Arl6 – ADP-ribosylation factor-like protein 6 in Rattus norvegicus

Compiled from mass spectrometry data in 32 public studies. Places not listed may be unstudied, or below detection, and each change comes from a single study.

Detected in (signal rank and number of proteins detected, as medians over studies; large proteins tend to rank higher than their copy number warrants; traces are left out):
neurointermediate lobe of pituitary; no. 1400 of 7400 (2 studies, 990 to 1700)
nucleus accumbens; no. 1300 of 5900 (2 studies, 610 to 1900)
spermatids; no. 1100 of 4200 (1 study)
spermatocytes; no. 1100 of 4300 (1 study)
frontal cortex; no. 1400 of 5800 (2 studies, 820 to 1900)
INS-1E cells; no. 2200 of 10000 (1 study)
medial amygdala; no. 1500 of 4500 (1 study)
brain; no. 2000 of 6100 (2 studies, 1400 to 2700)
heart primordium; no. 2400 of 7200 (1 study)
kidney; no. 2500 of 7600 (2 studies, 2000 to 3000)
testis; no. 1900 of 4400 (2 studies, 1400 to 2400)
urine; no. 1300 of 1900 (1 study)
cultured neuronal cells; no. 2400 of 6300 (1 study)
cortical neurons; no. 2100 of 4700 (1 study)
spinal cord; no. 2600 of 6700 (2 studies, 1800 to 3400)
kidney tubules; no. 2500 of 5900 (1 study)
Sertoli cells; no. 2400 of 4400 (1 study)
INS-1 cells; no. 2600 of 4600 (1 study)
hippocampus; no. 2600 of 4800 (7 studies, 1500 to 3100)
cerebral cortex; no. 2600 of 3900 (1 study)
primitive heart tube; no. 3600 of 7100 (1 study)
left atrium; no. 3300 of 5600 (1 study)
cerebellar white matter; no. 3100 of 4900 (1 study)
glomerulus; no. 3500 of 6200 (1 study)
cerebellum molecular layer; no. 3300 of 5100 (1 study)
right atrium; no. 3500 of 5700 (1 study)
right ventricle; no. 3400 of 5300 (1 study)
left ventricle; no. 3500 of 5400 (1 study)
heart; no. 4200 of 6500 (2 studies, 4100 to 4400)

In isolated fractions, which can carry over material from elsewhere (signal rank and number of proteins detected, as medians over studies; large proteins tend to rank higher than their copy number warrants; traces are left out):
brain, synaptic vesicles; no. 830 of 3200 (1 study)
INS-1E cells, cytoplasm; no. 1500 of 6800 (1 study)
INS-1E cells, membranes; no. 2400 of 9300 (1 study)

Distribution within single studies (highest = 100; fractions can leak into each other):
fractions of INS-1E cells: cytoplasm 100, whole 54, membranes 42, nucleus 6

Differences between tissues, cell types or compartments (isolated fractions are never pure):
Rattus norvegicus INS-1E cells | membrane fraction vs total lysate | 1.6-fold lower (n=3)
Rattus norvegicus INS-1E cells | nucleus vs total lysate | 7.5-fold lower (n=3)
Rattus norvegicus | tubules vs glomeruli, after ex vivo perifusion | 2.6-fold higher (n=3)
Rattus norvegicus | testis vs kidney | 3.6-fold higher (n=4)